## Hide1 Protein HIDE1, Mus musculus

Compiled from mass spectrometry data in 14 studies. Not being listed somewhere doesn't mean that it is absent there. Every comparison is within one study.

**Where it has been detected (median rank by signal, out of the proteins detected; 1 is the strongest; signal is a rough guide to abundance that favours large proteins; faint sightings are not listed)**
splenic red pulp macrophages; #1200 of 6400 (1 study)
peritoneal macrophages; #1800 of 6800 (1 study)
bone marrow neutrophils; #2000 of 4100 (2 studies, 1300 to 2700)
IMG microglial cells; #3500 of 7700 (2 studies, 3400 to 3600)
spinal cord macrophages; #5300 of 8400 (1 study)

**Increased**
MYCi361 vs untreated, both activated, in primary B cells from mouse lymph nodes: 1.6x (n=3)
Compound 27 Elovl1 inhibitor (7 days) vs vehicle, in membrane fraction of bone marrow cells from INR leukemic mice co-cultured with bone marrow endothelial cells: 2x (n=3)
4 weeks vs 1 week of age, in spleen of C57BL/6J mice: 2.1x (n=10)

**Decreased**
activated vs naive, in primary B cells from mouse lymph nodes: 2.7x (n=3)
LPS and IL-4 (24 h) vs naive, in CD19+ B cells sorted from lymph nodes of adult C57BL/6 mice: 2.1x (n=3)
anti-CD40 + IL-4 (40 h) vs naive, in B cells purified from lymph nodes of adult C57BL/6 mice: 1.8x (n=3)
anti-IgM (40 h) vs naive, in B cells purified from lymph nodes of adult C57BL/6 mice: 7.9x (n=3)
anti-IgM + anti-CD40 (40 h) vs naive, in B cells purified from lymph nodes of adult C57BL/6 mice: quantified only in naive (n=3)
anti-IgM + anti-CD40 + IL-4 (40 h) vs naive, in B cells purified from lymph nodes of adult C57BL/6 mice: 13x (n=3)
anti-IgM + IL-4 (40 h) vs naive, in B cells purified from lymph nodes of adult C57BL/6 mice: 5.2x (n=3)
CD3/CD28 activation for 24 h vs non-stimulated, empty vector, in primary CD4+ T cells from mice transduced with an empty vector: 3.7x (n=4)
CD3/CD28 activation for 48 h vs non-stimulated, empty vector, in primary CD4+ T cells from mice transduced with an empty vector: 2.5x (n=4)
CD3/CD28 stimulation for 48 h vs not stimulated, Foxk1 knockout, in CD8+ T cells from wild-type mice: 8.3x (n=4)
Slc6a6 (TauT) knockout vs wild type, in Lin-negative leukemia stem cells sorted from spleens of leukemic mice: 4.9x (n=5)

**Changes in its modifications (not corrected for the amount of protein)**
S208 phosphorylation (Q75VT8): ruxolitinib and EPO vs EPO alone, wild-type JAK2, in mouse Ba/F3 pro-B cells expressing JAK2: 2.1x higher (n=4)
S209 phosphorylation (Q75VT8): EPO vs untreated, wild-type JAK2, in mouse Ba/F3 pro-B cells expressing JAK2: 2.7x lower (n=4)
S209 phosphorylation (Q75VT8): ruxolitinib and EPO vs EPO alone, wild-type JAK2, in mouse Ba/F3 pro-B cells expressing JAK2: 3x higher (n=4)
S209 phosphorylation (Q75VT8): quizartinib (24 h) vs untreated, in mouse Ba/F3 cells expressing FLT3-ITD with the insertion in the juxtamembrane domain: 3x lower (n=4)
T204 phosphorylation (Q75VT8): EPO vs untreated, wild-type JAK2, in mouse Ba/F3 pro-B cells expressing JAK2: 2.8x higher (n=4)